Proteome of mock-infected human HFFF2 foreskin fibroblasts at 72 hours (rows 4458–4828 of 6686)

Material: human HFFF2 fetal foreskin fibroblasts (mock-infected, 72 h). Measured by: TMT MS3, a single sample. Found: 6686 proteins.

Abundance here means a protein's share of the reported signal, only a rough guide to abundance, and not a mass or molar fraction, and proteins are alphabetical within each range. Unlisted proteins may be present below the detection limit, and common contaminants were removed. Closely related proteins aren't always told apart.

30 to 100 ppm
- ABCB10
- ABCC5
- ACE
- AFG2B
- ALAD
- ARHGAP23
- ATP7A
- BACH1
- BGN
- CACHD1
- CBX1
- CDA
- CDK6
- CEP63
- COL11A1
- COMMD7
- CPSF3
- CUEDC2
- CYB5A
- DHODH
- DOHH
- DPH5
- ECSIT
- EEF1E1
- ELP6
- ENDOG
- ERI1
- FBXO3
- FGD4
- FMC1
- FNBP1L
- FOCAD
- FOXRED1
- GEMIN8
- GIT1
- GMPR2
- GNPTAB
- GOLPH3L
- GPR108
- GSTT2
- IFT80
- INPP4A
- KCNMA1
- KDSR
- KIAA2013
- KLHL22
- LATS2
- LOXL3
- LRRC8C
- MAP1LC3B2
- MED25
- METTL13
- MGARP
- MGME1
- MLYCD
- MPC2
- MRPL46
- MRPL54
- MRPS17
- MRPS23
- MRTFB
- NDUFAF4
- NDUFB4
- NECTIN3
- NISCH
- NOL9
- NUF2
- NUP42
- PAM16
- PCBP4
- PDZD11
- PIBF1
- PIK3CD
- PITPNM1
- POLR2I
- PPP2R2D
- PPP6R1
- PREX1
- PRPF38B
- PSMB8
- PSMF1
- RAB8B
- RABAC1
- RUSF1
- SAMD4B
- SCAMP4
- SCD
- SEC14L1
- SMYD3
- SPATA20
- SYNJ1
- SYPL1
- TCF25
- TDP2
- TENT4B
- TFE3
- TIMM23
- TOMM22
- TPST2
- TRIAP1
- UBR7
- ZFP36L2
- ZFPL1
- ZNF800

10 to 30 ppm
- ABL1
- ACSS1
- ADCY9
- AKAP10
- ANKRD54
- APC
- ARF5
- ARHGEF28
- ARID4B
- ARL15
- ARL2
- ARL6IP5
- ARMH3
- ASAP3
- BAG4
- BAP1
- BIRC2
- BLOC1S3
- BNIP1
- C14orf119
- C1GALT1
- C3orf38
- C7orf25
- CCDC102A
- CDAN1
- CDK17
- CDK19
- CDK2
- CDK2AP1
- CDK9
- CENPB
- CENPC
- CFAP20
- CHML
- CHSY1
- CNOT9
- CNST
- COQ8B
- CRELD1
- CRLF3
- CSNK1D
- CWF19L1
- CYFIP2
- DDB2
- DDX31
- DHRS7B
- DLGAP5
- DNASE1L1
- DNPH1
- DOCK4
- DOK1
- EFEMP1
- EIF2B5
- EMSY
- ERAL1
- ERCC5
- ERCC6
- EVI5L
- EXOSC2
- EXOSC9
- EYA3
- EZH2
- FAM120B
- FCHSD1
- FN3K
- FNTB
- FRG1
- FZD6
- GALT
- GAMT
- GK
- GLRX5
- GNAQ
- GNL3L
- GOSR2
- GPD1L
- GPR180
- GPRASP2
- GPRIN1
- GTF2H4
- HDDC3
- HEATR3
- HELZ
- HIF1AN
- HS2ST1
- HSBP1
- HSPA12A
- IFRD1
- IPO13
- IPO8
- IRF2BP2
- ITCH
- JMJD1C
- KDM4A
- KDM5C
- KLHL7
- L2HGDH
- LAMTOR3
- LENG8
- LIG4
- LIX1L
- LONP2
- LPIN2
- LPIN3
- LRRC8E
- MADD
- MAP7
- MAPK13
- MASTL
- MBLAC2
- MCAT
- MEA1
- MED17
- MED24
- METTL2A
- METTL5
- MGAT4B
- MGST3
- MKRN2
- MRM1
- MRPL19
- MRPL20
- MRPL23
- MRPS7
- MSH3
- MTERF4
- MTX3
- MX2
- MYO19
- N4BP2
- NBEAL1
- NCAPH
- NEK1
- NELFE
- NEMP1
- NEU1
- NEURL4
- NHLRC3
- NHSL3
- NIN
- NME7
- NOM1
- NSD2
- NSUN5
- NUBPL
- NUDT1
- NUP37
- OCIAD2
- OLFML3
- OSBPL5
- OXTR
- PAIP2
- PARP12
- PAXBP1
- PAXX
- PBX1
- PCYOX1L
- PHACTR2
- PHACTR4
- PIP4K2C
- PLEKHA1
- POLR1B
- POLR2H
- POLR3D
- PPOX
- PPP1R14B
- PRAG1
- PRDM2
- PRKAG2
- PSG3
- PTER
- PTPMT1
- PTTG1IP
- PXMP2
- RAB29
- RALBP1
- RALGPS2
- RASA4B
- RASSF1
- RASSF8
- RBM45
- RBPMS2
- RBSN
- RC3H1
- RCOR1
- RDH13
- RHOB
- RHOT1
- RHOT2
- RIN1
- RMDN2
- RMND5B
- RNASEH2B
- RNF175
- RPRD1A
- RPRD2
- RXRB
- SAP30BP
- SCD5
- SCLY
- SELENOO
- SIK3
- SLC16A1
- SLC2A3
- SLC4A7
- SLFN11
- SMAD5
- SMC5
- SMN1
- SNCA
- SNTB1
- SNX13
- SNX14
- SORT1
- SP1
- SPG21
- SPTY2D1
- SRBD1
- SRC
- SRPX
- SS18
- STK24
- STK38L
- STX16
- SUSD5
- SUZ12
- SYF2
- SYNJ2BP
- TADA3
- THG1L
- TIA1
- TIMM21
- TMCC1
- TMEM205
- TRIM38
- TSPYL1
- TSSC4
- TTC5
- TXLNG
- TXNL4A
- UBA7
- UBAP1
- UBE2E1
- UBE2L6
- UBL4A
- UBQLN1
- UNC119B
- UQCRQ
- URB2
- USP19
- VTI1A
- WARS2
- WDR47
- WIPI1
- WRNIP1
- XPO6
- XYLB
- YEATS4
- ZBTB7A
- ZDHHC20
- ZFP91
- ZFYVE9
- ZNF318
- ZNF428
- ZNF512B
- ZNF532
- ZWILCH